Hex2Cer 18:1;O2/16:0

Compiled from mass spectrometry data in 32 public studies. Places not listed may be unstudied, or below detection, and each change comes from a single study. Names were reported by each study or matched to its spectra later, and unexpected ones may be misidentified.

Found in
- blood plasma (Homo sapiens): 4 studies
- liver (Mus musculus): 4 studies
- blood plasma (Mus musculus): 3 studies
- Th17 cells (Homo sapiens): 2 studies
- heart (Mus musculus): 2 studies
- blood serum (Bos taurus): 1 study
- 17CM98 cells (Canis lupus familiaris): 1 study
- Abram cells (Canis lupus familiaris): 1 study
- Angus cells (Canis lupus familiaris): 1 study
- Bliley cells (Canis lupus familiaris): 1 study
- C2 cells (Canis lupus familiaris): 1 study
- CML6M cells (Canis lupus familiaris): 1 study
- CMT12 cells (Canis lupus familiaris): 1 study
- CMT27 cells (Canis lupus familiaris): 1 study
- CTAC cells (Canis lupus familiaris): 1 study
- Cindy-HSA cells (Canis lupus familiaris): 1 study
- D17 cells (Canis lupus familiaris): 1 study
- DH82 cells (Canis lupus familiaris): 1 study
- Gracie cells (Canis lupus familiaris): 1 study
- HMPOS cells (Canis lupus familiaris): 1 study
- Moresco cells (Canis lupus familiaris): 1 study
- Nike cells (Canis lupus familiaris): 1 study
- OS24 cells (Canis lupus familiaris): 1 study
- OSA8 cells (Canis lupus familiaris): 1 study
- SB cells (Canis lupus familiaris): 1 study
- STSA-1 cells (Canis lupus familiaris): 1 study
- Tyler1 cells (Canis lupus familiaris): 1 study
- Tyler2 cells (Canis lupus familiaris): 1 study
- Yamane cells (Canis lupus familiaris): 1 study
- melanoma xenograft tumor (Homo sapiens with Mus musculus): 1 study
- bone (Homo sapiens): 1 study
- superior frontal white matter (Homo sapiens): 1 study
- superior parietal grey matter (Homo sapiens): 1 study
- superior parietal white matter (Homo sapiens): 1 study
- hippocampus (Homo sapiens): 1 study
- HCT116 spheroids (Homo sapiens): 1 study
- HT-29 spheroids (Homo sapiens): 1 study
- aortic valve (Homo sapiens): 1 study
- feces (Homo sapiens): 1 study
- MIA PaCa-2 cells (Homo sapiens): 1 study
- blood (Homo sapiens): 1 study
- HT-1080 cells (Homo sapiens): 1 study
- C2C12 cells (Mus musculus): 1 study
- kidney (Mus musculus): 1 study
- olfactory bulb (Mus musculus): 1 study
- CD8+ T cells (Mus musculus): 1 study
- mPDAC1 cells (Mus musculus): 1 study
- pancreatic cancer cells (Mus musculus): 1 study
- brain (Mus musculus): 1 study
- blood plasma (Rattus norvegicus): 1 study

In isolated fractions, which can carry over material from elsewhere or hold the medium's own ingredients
- kidney cortex, mitochondria (Rattus norvegicus): 1 study

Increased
- tricuspid aortic valve tissue from female patients with fibro-calcific aortic valve disease | fibrotic vs mildly diseased section | 2.5-fold (n=6)
- tricuspid aortic valve tissue from female patients with fibro-calcific aortic valve disease | calcific vs mildly diseased section | 3.5-fold (n=6)
- tricuspid aortic valve tissue from male patients with fibro-calcific aortic valve disease | calcific vs mildly diseased section | 2-fold (n=8)
- bicuspid aortic valve tissue from male patients with fibro-calcific aortic valve disease | calcific vs mildly diseased section | 1.9-fold (n=4)
- blood plasma of adult male FVB/N mice | swim training (4 weeks) vs non-swimming | 1.8-fold (n=6)
- plasma of mice bearing WM3311 human melanoma xenografts | long-chain triglyceride ketogenic diet vs control diet | 1.7-fold (n=10)
- human feces | colorectal cancer vs healthy controls | 3-fold (n=30)
- KrasG12D; Trp53-null mouse pancreatic ductal adenocarcinoma cells (mPDAC1) cultured in TIFM | lipid-depleted vs lipid-replete serum, in TIFM | 2.3-fold (n=3)

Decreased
- activated OT-I CD8+ T cells from mice expanded in culture | phosphoethanolamine (1 day) vs control medium | 2-fold (n=5)
- activated OT-I CD8+ T cells from mice expanded in culture | phosphoethanolamine (3 days) vs control medium | 5.5-fold (n=5)
- activated OT-I CD8+ T cells from mice expanded in culture | phosphoethanolamine (5 days) vs control medium | 6-fold (n=5)
- liver of adult male C57BL/6 mice | macrophage Hif1a knockout vs wild type, maternal high-fat diet and control diet for offspring | 2.2-fold (n=5)
- mouse pancreatic ductal adenocarcinoma mPDAC1 cells cultured in tumor interstitial fluid medium (TIFM) | alpha-eleostearic acid (50 uM, 24 h) vs vehicle, in TIFM | 1.7-fold (n=3)